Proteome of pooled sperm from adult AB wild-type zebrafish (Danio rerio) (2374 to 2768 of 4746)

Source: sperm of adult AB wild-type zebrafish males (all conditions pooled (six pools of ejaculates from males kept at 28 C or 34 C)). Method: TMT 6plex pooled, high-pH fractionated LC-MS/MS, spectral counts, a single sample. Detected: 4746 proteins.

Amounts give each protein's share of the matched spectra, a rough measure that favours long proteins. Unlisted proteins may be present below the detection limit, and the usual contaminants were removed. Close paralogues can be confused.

Rank	Gene	Description	Abundance (ppm)
2374	sh3gl2b	SH3-domain GRB2-like 2-like	97
2375	ralaa	Rala protein	97
2376	zgc:163083	Uncharacterized protein LOC566848	97
2377	chordc1	Cysteine and histidine-rich domain-containing protein 1	97
2378	rap2b	small monomeric GTPase	97
2379	psmd10	26S proteasome non-ATPase regulatory subunit 10	97
2380	aprt	Adenine phosphoribosyltransferase	97
2381	prxl2a	Peroxiredoxin-like 2A	97
2382	zyx	Zyxin	97
2383	atp6v0d1	V-type proton ATPase subunit d 1	88
2384	psmb9a	Proteasome subunit beta	88
2385	pvalb2	Parvalbumin-2	88
2386	lbr	Delta(14)-sterol reductase LBR	88
2387	gphna	Gephyrin isoform X1	88
2388	mslnb	Uncharacterized protein mslnb isoform X1	88
2389	matr3l1.1	Matrin 3-like 1.1 isoform X1	88
2390	crybg2	Uncharacterized protein crybg2 isoform X1	88
2391	cabcoco1	Uncharacterized protein C10orf107 homolog isoform X1	88
2392	tpd52l2a	Tumor protein D52-like 2a isoform X1	88
2393	stk19	Serine/threonine kinase 19	88
2394	mthfd1a	C-1-tetrahydrofolate synthase, cytoplasmic	88
2395	fam49ba	Family with sequence similarity 49 member Ba	88
2396	itgb1b	Integrin beta	88
2397	pgam2	Phosphoglycerate mutase	88
2398	lgals3a	Galectin	88
2399	niban2a	Niban apoptosis regulator 2a	88
2400	rnf126	RING-type E3 ubiquitin transferase	88
2401	ankhd1	Ankyrin repeat and KH domain-containing 1	88
2402	soul5	Heme-binding protein 2	88
2403	lman2lb	Lectin, mannose-binding 2-like b	88
2404	ndufa12	NADH dehydrogenase [ubiquinone] 1 alpha subcomplex subunit 12	88
2405	tcp11l1	T-complex 11 (Mouse)-like 1	88
2406	zgc:112496	Uncharacterized protein LOC541336	88
2407	wu:fd14c02	trypsin	88
2408	ufc1	Ubiquitin-fold modifier-conjugating enzyme 1	88
2409	spcs3	Signal peptidase complex subunit 3	88
2410	dnase1l4.2	Deoxyribonuclease	88
2411	mix23	Protein MIX23	88
2412	rer1	Protein RER1	88
2413	wdr5	WD repeat domain 5	88
2414	polr2c	DNA-directed RNA polymerase II subunit RPB3	88
2415	rps6ka1	Ribosomal protein S6 kinase a, polypeptide 1	88
2416	supt6h	Transcription elongation factor SPT6	88
2417	slc25a6	ADP/ATP translocase	88
2418	bcs1l	Mitochondrial chaperone BCS1	88
2419	LOC797383	RRM domain-containing protein	88
2420	LOC108179086	Uncharacterized protein	88
2421	hsbp1l1	Heat shock factor binding protein 1 like 1	88
2422	idi1	isopentenyl-diphosphate Delta-isomerase	88
2423	dhrs7	Dehydrogenase/reductase (SDR family) member 7	88
2424	ifi44f5	Si:ch211-197g15.6 isoform X1	88
2425	atp1b3a	Sodium/potassium-transporting ATPase subunit beta	88
2426	ykt6	Synaptobrevin homolog YKT6	88
2427	scel	Sciellin	88
2428	prpf40a	PRP40 pre-mRNA processing factor 40 homolog A (Yeast)	88
2429	naa10	N-terminal amino-acid N(alpha)-acetyltransferase NatA	88
2430	fam49bb	Family with sequence similarity 49 member Bb	88
2431	dctn4	Dynactin subunit 4	88
2432	dock8	Dedicator of cytokinesis 8	88
2433	rufy1	RUN and FYVE domain-containing 1	88
2434	abcb7	Iron-sulfur clusters transporter ABCB7, mitochondrial	88
2435	srsf3a	Serine and arginine-rich-splicing factor 3a	88
2436	DKEY-238C7.11	ADP-ribosylation factor	88
2437	klc1b	Kinesin light chain	88
2438	adh8b	Alcohol dehydrogenase 8b	88
2439	poglut3	KDEL motif-containing protein 2	88
2440	hmces	Abasic site processing protein HMCES	88
2441	mtx1a	Metaxin	88
2442	yes1	Tyrosine-protein kinase yes	88
2443	kcnab2a	Voltage-gated potassium channel subunit beta-1	88
2444	cacna1ha	Voltage-dependent T-type calcium channel subunit alpha	88
2445	ppp6r3	Serine/threonine-protein phosphatase 6 regulatory subunit 3 isoform X1	88
2446	ago2	Protein argonaute-2	88
2447	wu:fi17d03	Uncharacterized protein isoform X1	88
2448	si:dkey-174n20.1	Uncharacterized protein LOC796174 isoform X1	88
2449	abcg2c	ATP-binding cassette, sub-family G (WHITE), member 2c isoform X1	88
2450	cirbpb	Cold-inducible RNA-binding protein isoform 1	88
2451	hmbsa	hydroxymethylbilane synthase	88
2452	nfkb1	BICD family-like cargo adapter 1 isoform X1	88
2453	srsf5a	Serine and arginine-rich-splicing factor 5a	88
2454	atp6v1h	V-type proton ATPase subunit H	88
2455	vtna	Vitronectin isoform X1	88
2456	ankrd45	Ankyrin repeat domain-containing protein 45	88
2457	capn12	Calpain-like isoform X1	88
2458	tmcc3	Transmembrane and coiled-coil domain family 3	88
2459	araf	non-specific serine/threonine protein kinase	88
2460	homer2	Homer protein homolog 2	88
2461	plpbp	Pyridoxal phosphate homeostasis protein	88
2462	tdrd7a	Tudor domain-containing protein 7A	88
2463	pmfbp1	Polyamine-modulated factor 1-binding protein 1 isoform X1	88
2464	abcc3	ABC-type glutathione-S-conjugate transporter	88
2465	rab39ba	RAB39B, member RAS oncogene family	88
2466	ube4b	Ubiquitin conjugation factor E4 B isoform X1	88
2467	atp2a1	Calcium-transporting ATPase	88
2468	fubp1	Far upstream element-binding protein 1 isoform X4	88
2469	adam10a	Disintegrin and metalloproteinase domain-containing protein 10	88
2470	wdr44	WD repeat-containing protein 44	88
2471	armc9	LisH domain-containing protein ARMC9	88
2472	ash2l	Ash2-like, histone lysine methyltransferase complex subunit	88
2473	snx4	Snx4 protein	88
2474	ticrr	Treslin	88
2475	ckap4	Cytoskeleton-associated protein 4	88
2476	uba2	SUMO-activating enzyme subunit 2	88
2477	stx4	Placental syntaxin 4A	88
2478	rabgap1l	Rab GTPase-activating protein 1-like	88
2479	si:dkey-75b17.1	Coiled-coil domain-containing protein 150 isoform X1	88
2480	armh1	Uncharacterized protein C1orf228 homolog isoform X1	88
2481	ca6	Carbonic anhydrase	88
2482	ccdc166	Coiled-coil domain-containing protein 166	88
2483	h6pd	GDH/6PGL endoplasmic bifunctional protein	88
2484	sept4b	Septin-4 isoform X1	88
2485	vim	Vimentin	88
2486	ddx19b	RNA helicase	88
2487	pkmb	Pyruvate kinase	88
2488	h3f3a	Histone H3.3	88
2489	atp5mj	6.8 kDa mitochondrial proteolipid	88
2490	setd6	N-lysine methyltransferase setd6	88
2491	thap12a	Prkrir protein	88
2492	srp54	Signal recognition particle subunit SRP54	88
2493	zwilch	Protein zwilch homolog	88
2494	cd68	Macrosialin	88
2495	fancd2	FA complementation group D2	88
2496	si:ch211-122l24.6	Si:ch211-122l24.6	88
2497	chid1	Chitinase domain-containing protein 1	88
2498	Prorsd1	Prolyl-tRNA synthetase associated domain-containing protein 1	88
2499	rps26	40S ribosomal protein S26	88
2500	ndufb3	NADH dehydrogenase [ubiquinone] 1 beta subcomplex subunit 3	88
2501	stard10	PCTP-like protein	88
2502	brk1	Probable protein BRICK1	88
2503	nudt2	Bis(5'-nucleosyl)-tetraphosphatase [asymmetrical]	88
2504	lxn	Latexin precursor	88
2505	wu:fb62c07	Novel protein	88
2506	npsn	Metalloendopeptidase	88
2507	il4i1	Amine oxidase	88
2508	lmf2b	Lipase maturation factor	88
2509	afg3l1	AFG3-like protein 1	88
2510	arpc5a	Actin-related protein 2/3 complex subunit 5	88
2511	g3bp1	Ras GTPase-activating protein-binding protein 1 isoform X1	88
2512	si:dkey-12e7.4	Si:dkey-12e7.4	88
2513	cdk2	Cyclin-dependent kinase 2	88
2514	polg	DNA polymerase subunit gamma-1	88
2515	thy1	ribonuclease H	88
2516	pam16	Mitochondrial import inner membrane translocase subunit tim16	88
2517	hsd17b14	17-beta-hydroxysteroid dehydrogenase 14	88
2518	lzic	Protein LZIC	88
2519	hadh	3-hydroxyacyl-CoA dehydrogenase	88
2520	ilvbl	2-hydroxyacyl-CoA lyase 2	88
2521	zgc:77375	Haloacid dehalogenase-like hydrolase domain-containing 5	88
2522	acads	Short-chain specific acyl-CoA dehydrogenase, mitochondrial	88
2523	eif3m	Eukaryotic translation initiation factor 3 subunit M	88
2524	adkb	Adenosine kinase	88
2525	eif5	Eukaryotic translation initiation factor 5	88
2526	acadl	Long-chain specific acyl-CoA dehydrogenase, mitochondrial	88
2527	safb	Scaffold attachment factor B	88
2528	bub3	Mitotic checkpoint protein BUB3	88
2529	spcs2	Signal peptidase complex subunit 2	88
2530	ndufb9	NADH dehydrogenase [ubiquinone] 1 beta subcomplex subunit 9	88
2531	eif3k	Eukaryotic translation initiation factor 3 subunit K	88
2532	dtymk	Thymidylate kinase	88
2533	gstk1	Glutathione S-transferase kappa	88
2534	rbbp5	Retinoblastoma-binding protein 5 isoform X1	79
2535	diablob	Diablo homolog, mitochondrial	79
2536	arf4a	ADP-ribosylation factor	79
2537	ldha	L-lactate dehydrogenase A chain	79
2538	si:ch211-105c13.3	Si:ch211-105c13.3	79
2539	lsm3	U6 snRNA-associated Sm-like protein LSm3	79
2540	xrcc4	DNA repair protein XRCC4 isoform X1	79
2541	vps26b	Vacuolar protein sorting-associated protein 26B	79
2542	cd74a	CD74 molecule, major histocompatibility complex, class II invariant chain a	79
2543	epb41l3b	Erythrocyte membrane protein band 4.1-like 3b	79
2544	trnt1	CCA tRNA nucleotidyltransferase 1, mitochondrial	79
2545	apooa	MICOS complex subunit	79
2546	rab27a	small monomeric GTPase	79
2547	sptlc1	Serine palmitoyltransferase 1	79
2548	ankrd31	Ankyrin repeat domain 31	79
2549	hdhd2	Haloacid dehalogenase-like hydrolase domain-containing protein 2	79
2550	coq5	2-methoxy-6-polyprenyl-1,4-benzoquinol methylase, mitochondrial	79
2551	meaf6	Chromatin modification-related protein MEAF6	79
2552	nup50	Nuclear pore complex protein Nup50	79
2553	mocs3	Adenylyltransferase and sulfurtransferase MOCS3	79
2554	slc3a2b	Solute carrier family 3 (Amino acid transporter heavy chain), member 2b isoform X1	79
2555	fam136a	Protein FAM136A	79
2556	ndc1	Nucleoporin NDC1	79
2557	gmfb	Glia maturation factor	79
2558	ggps1	Geranylgeranyl diphosphate synthase 1	79
2559	ppme1	Protein phosphatase methylesterase 1	79
2560	tollip	Toll-interacting protein	79
2561	crnkl1	Crooked neck pre-mRNA-splicing factor 1	79
2562	vps8	Vacuolar protein sorting-associated protein 8 homolog isoform X1	79
2563	vps11	Vacuolar protein sorting-associated protein 11 homolog	79
2564	rtn3	Reticulon	79
2565	ankrd22	Ankyrin repeat domain-containing protein 22	79
2566	ap2s1	AP complex subunit sigma	79
2567	dpm1	Dolichol-phosphate mannosyltransferase subunit 1	79
2568	cptp	Ceramide-1-phosphate transfer protein	79
2569	psmd9	26S proteasome non-ATPase regulatory subunit 9	79
2570	chchd7	Coiled-coil-helix-coiled-coil-helix domain-containing protein 7	79
2571	ube4a	Ubiquitin conjugation factor E4 A	79
2572	si:ch211-222l21.1	Prothymosin alpha	79
2573	b2ml	Beta-2 microglobulin precursor	79
2574	lyrm9	LYR motif-containing protein 9	79
2575	fam162b	Protein FAM162B	79
2576	pld6	Mitochondrial cardiolipin hydrolase	79
2577	tp53i3	Quinone oxidoreductase PIG3 isoform X1	79
2578	zgc:153659	Uncharacterized protein LOC751695	79
2579	si:dkey-42p14.3	EF-hand calcium-binding domain-containing protein 10 isoform X1	79
2580	LOC110439426	NACHT, LRR and PYD domains-containing protein 12-like isoform X1	79
2581	rab5ab	small monomeric GTPase	79
2582	slc25a10b	Mitochondrial dicarboxylate carrier	79
2583	aqp3a	Aquaporin-3	79
2584	rpl35	Large ribosomal subunit protein uL29	79
2585	ube2ib/ube2ia	SUMO-conjugating enzyme UBC9-B	79
2586	snrpb	Small nuclear ribonucleoprotein-associated protein	79
2587	ube2d2	Ubiquitin-conjugating enzyme E2 D2	79
2588	tubb2	Tubulin beta chain	79
2589	cnn2	Calponin	79
2590	ldhbb	L-lactate dehydrogenase B-B chain	79
2591	si:ch211-209a2.2	L-asparaginase	79
2592	ulk3	Serine/threonine-protein kinase ULK3	79
2593	si:dkey-184a18.5	Glutaredoxin-like protein	79
2594	nfatc2ip	NFATC2-interacting protein	79
2595	alpl	Alkaline phosphatase	79
2596	gale	UDP-glucose 4-epimerase	79
2597	psmb10	Proteasome subunit beta	79
2598	xrcc1	DNA repair protein XRCC1	79
2599	isca1	Iron-sulfur cluster assembly 1 homolog, mitochondrial	79
2600	rras	RAS-related	79
2601	ift27	Intraflagellar transport 27 homolog (Chlamydomonas)	79
2602	gtf2h1	General transcription factor IIH subunit 1	79
2603	ndufs6	NADH dehydrogenase [ubiquinone] iron-sulfur protein 6, mitochondrial	79
2604	aaas	Achalasia, adrenocortical insufficiency, alacrimia	79
2605	lactb2	Endoribonuclease LACTB2	79
2606	csrp1a	Cysteine and glycine-rich protein 1	79
2607	tmem68	Transmembrane protein 68	79
2608	nt5e	5'-nucleotidase	79
2609	nudt21	Cleavage and polyadenylation specificity factor subunit 5	79
2610	sdf2l1	Stromal cell-derived factor 2-like 1	79
2611	ela3l	Elastase 3 like isoform X1	79
2612	prmt1	type I protein arginine methyltransferase	79
2613	timm10	Mitochondrial import inner membrane translocase subunit Tim10	79
2614	ndufs7	NADH dehydrogenase [ubiquinone] iron-sulfur protein 7, mitochondrial	79
2615	necap2	Adaptin ear-binding coat-associated protein 2	79
2616	ercc2	General transcription and DNA repair factor IIH helicase subunit XPD	79
2617	cnbpb	CCHC-type zinc finger nucleic acid binding protein	79
2618	mep1ba	Meprin A subunit	79
2619	tmem65	Transmembrane protein 65	79
2620	glmna	Glomulin isoform X1	79
2621	mri1	Methylthioribose-1-phosphate isomerase	79
2622	acp6	Acid phosphatase 6, lysophosphatidic	79
2623	rcc1l	RCC1-like G exchanging factor-like protein	79
2624	pds5a	Sister chromatid cohesion protein PDS5 homolog A	79
2625	ftr38	Tripartite motif-containing protein 16	79
2626	usp47	Ubiquitin carboxyl-terminal hydrolase 47	79
2627	osbpl1a	Oxysterol-binding protein	79
2628	itga2.2	Integrin alpha-2-like isoform X2	79
2629	ntpcr	Cancer-related nucleoside-triphosphatase isoform X1	79
2630	snx9b	Sorting nexin	79
2631	nedd4l	HECT-type E3 ubiquitin transferase	79
2632	myo18ab	Unconventional myosin-XVIIIa isoform X1	79
2633	ccnb1ip1	E3 ubiquitin-protein ligase CCNB1IP1	79
2634	mroh1	Maestro heat-like repeat family member 1	79
2635	fam114a2	Family with sequence similarity 114 member A2	79
2636	LOC108179554	Dual specificity phosphatase 29	79
2637	brcc3	Lys-63-specific deubiquitinase	79
2638	cep290	Centrosomal protein of 290 kDa	79
2639	nup58	Nucleoporin p58/p45 isoform X1	79
2640	aifm4	Apoptosis-inducing factor mitochondria-associated 4	79
2641	armc1l	Armadillo repeat-containing protein 1	79
2642	grsf1	G-rich RNA sequence-binding factor 1	79
2643	dph5	diphthine methyl ester synthase	79
2644	pigs	GPI transamidase component PIG-S	79
2645	brd3a	Bromodomain-containing 3a	79
2646	stt3b	dolichyl-diphosphooligosaccharide--protein glycotransferase	79
2647	arl3	ADP-ribosylation factor-like protein 3	79
2648	tpm2	Tropomyosin beta chain	79
2649	cdk5	Cell division protein kinase 5	79
2650	memo1	Protein MEMO1	79
2651	zw10	Centromere/kinetochore protein zw10 homolog	79
2652	mapkapk2a	MAP kinase-activated protein kinase 2	79
2653	crkl	Crk-like protein	79
2654	ufl1	E3 UFM1-protein ligase 1	79
2655	xpnpep3	Probable Xaa-Pro aminopeptidase 3	79
2656	rngtt	mRNA-capping enzyme	79
2657	tatdn1	Deoxyribonuclease TATDN1	79
2658	eif3g	Eukaryotic translation initiation factor 3 subunit G	79
2659	paip1	Poly(A)-binding protein-interacting protein 1	79
2660	nucks1a	Nuclear casein kinase and cyclin-dependent kinase substrate 1	79
2661	pdxdc1	Pyridoxal-dependent decarboxylase domain-containing protein 1	79
2662	zmynd12	Zgc:92280	79
2663	rmdn3	Regulator of microtubule dynamics protein 3	79
2664	asrgl1	Isoaspartyl peptidase/L-asparaginase	79
2665	cirbpa	Cold inducible RNA binding protein	79
2666	caspb	Caspase b	79
2667	nmt1a	Glycylpeptide N-tetradecanoyltransferase	79
2668	arpin	Arpin	79
2669	atpaf1	ATP synthase mitochondrial F1 complex assembly factor 1	79
2670	snap29	Synaptosomal-associated protein 29	79
2671	ifit12	Interferon-induced protein with tetratricopeptide repeats 5-like	79
2672	st14a	Suppressor of tumorigenicity 14 protein homolog	79
2673	spint1a	Serine peptidase inhibitor, Kunitz type 1 a	79
2674	mcm3ap	Germinal-center associated nuclear protein	79
2675	dars2	Aspartate--tRNA ligase, mitochondrial	79
2676	rttn	Rotatin	79
2677	chdh	Choline dehydrogenase	79
2678	prkaa1	Acetyl-CoA carboxylase kinase	79
2679	nudt12	NAD-capped RNA hydrolase NUDT12	79
2680	pctp	Phosphatidylcholine transfer protein isoform X1	79
2681	elmo3	Engulfment and cell motility protein 3 isoform X1	79
2682	gpa33a	Cell surface A33 antigen isoform X1	79
2683	prg4b	Proteoglycan 4 isoform X1	79
2684	pimr190	non-specific serine/threonine protein kinase	79
2685	gig2e	Gig2-like protein DreE	79
2686	ipo11	Importin 11	79
2687	pds5b	PDS5 cohesin-associated factor B	79
2688	eif2b1	Translation initiation factor eIF2B subunit alpha	79
2689	yme1l1b	ATP-dependent zinc metalloprotease YME1L1	79
2690	rigi	RNA helicase	79
2691	igf2bp2a	Insulin-like growth factor 2 mRNA-binding protein 2	79
2692	ppp2r5cb	Serine/threonine protein phosphatase 2A regulatory subunit	79
2693	arpc1b	Actin-related protein 2/3 complex subunit	79
2694	mov10b.1	Putative helicase mov-10-B.1	79
2695	rbm39a	RNA-binding motif protein 39a	79
2696	sptb	Spectrin beta chain	79
2697	anxa1d	Annexin	79
2698	relch	RAB11-binding protein RELCH homolog	79
2699	sf3b1	Splicing factor 3B subunit 1 isoform X1	79
2700	skic2	Helicase SKI2W isoform X1	79
2701	ddx46	Probable ATP-dependent RNA helicase DDX46	79
2702	cdk5rap3	CDK5 regulatory subunit-associated protein 3	79
2703	si:ch211-113d11.5	Si:ch211-113d11.5	79
2704	pnkp	Bifunctional polynucleotide phosphatase/kinase isoform X1	79
2705	map10	Microtubule-associated protein 10	79
2706	si:zfos-588f8.1	Unconventional myosin-IXb	79
2707	ppm1bb	Protein phosphatase 1A, magnesium dependent, alpha isoform X1	79
2708	mxe	Interferon-induced GTP-binding protein MxE	79
2709	cab39	Calcium-binding protein 39	79
2710	dnajc3b	DnaJ (Hsp40) homolog, subfamily C, member 3b precursor	79
2711	uba3	NEDD8-activating enzyme E1 catalytic subunit	79
2712	metap2b	Methionine aminopeptidase 2	79
2713	bzw1a	eIF5-mimic protein 2-A	79
2714	mybbp1a	Myb-binding protein 1A-like protein	79
2715	si:ch211-107o10.3	Retinol dehydrogenase-like	79
2716	entpd2a.1	Ectonucleoside triphosphate diphosphohydrolase 2 a.1	79
2717	mvk	Mevalonate kinase	79
2718	nbas	NBAS subunit of NRZ tethering complex	79
2719	lrrc1	Leucine-rich repeat-containing protein 1	79
2720	itih3a.1	Inter-alpha-trypsin inhibitor heavy chain H3	79
2721	rp2	Protein XRP2	79
2722	atp1a1a.4	Sodium/potassium-transporting ATPase subunit alpha	79
2723	tagln	Transgelin	79
2724	aars2	Alanine--tRNA ligase	79
2725	ccdc30	Coiled-coil domain-containing 30	79
2726	cep70	Centrosomal protein of 70 kDa	79
2727	hdhd5	Cat eye syndrome chromosome region, candidate 5	79
2728	ubtd2	Ubiquitin domain-containing protein 2	79
2729	sec24b	Protein transport protein Sec24B isoform X1	79
2730	pus7	Pseudouridine synthase 7	79
2731	ptgr2	Prostaglandin reductase 2	79
2732	dnttip1	Deoxynucleotidyltransferase terminal-interacting protein 1	79
2733	si:dkey-250d21.1	Uncharacterized protein si:dkey-250d21.1	79
2734	atp6v0a1a	V-type proton ATPase subunit a	79
2735	dcaf7	DDB1- and CUL4-associated factor 7 isoform X1	79
2736	golgb1	Golgin subfamily B member 1	79
2737	zgc:162895	Checkpoint protein	79
2738	tecrb	very-long-chain enoyl-CoA reductase	79
2739	mmab	Cob(I)yrinic acid a,c-diamide adenosyltransferase, mitochondrial	79
2740	kyat1	Kynurenine aminotransferase 1	79
2741	slc44a1a	Choline transporter-like protein	79
2742	xrn1	5'-3' exoribonuclease 1	79
2743	cfap144	Family with sequence similarity 183 member A	79
2744	stam2	Signal transducing adapter molecule 2	79
2745	lyrm4	LYR motif-containing protein 4	79
2746	si:dkey-178e17.1	Si:dkey-178e17.1	79
2747	tapbp.2	Si:ch211-51f10.1	79
2748	sardh	Sarcosine dehydrogenase	70
2749	itgb2	Integrin beta	70
2750	anapc2	Anaphase-promoting complex subunit 2	70
2751	fis1	Mitochondrial fission 1 protein	70
2752	LOC100331639	Myosin-9-like	70
2753	slc9a1a	Sodium/hydrogen exchanger	70
2754	cul5b	Cullin-5	70
2755	gapvd1	GTPase-activating protein and VPS9 domain-containing protein 1 isoform X1	70
2756	slc38a10	Sodium-coupled neutral amino acid transporter 10 isoform X2	70
2757	si:dkey-11o18.5	Apical endosomal glycoprotein isoform X1	70
2758	itpr2	Inositol 1,4,5-trisphosphate receptor	70
2759	plcb4b	1-phosphatidylinositol 4,5-bisphosphate phosphodiesterase	70
2760	ift74	Intraflagellar transport protein 74 homolog isoform X1	70
2761	sona	Protein SON	70
2762	n4bp2	NEDD4-binding protein 2	70
2763	gpat2	Glycerol-3-phosphate acyltransferase 2, mitochondrial	70
2764	tor3a	Torsin family 3, member A	70
2765	grk6	G protein-coupled receptor kinase	70
2766	rnf17	RING finger protein 17	70
2767	cstf1	Cleavage stimulation factor 50 kDa subunit	70
2768	alcamb	Activated leukocyte cell adhesion molecule b	70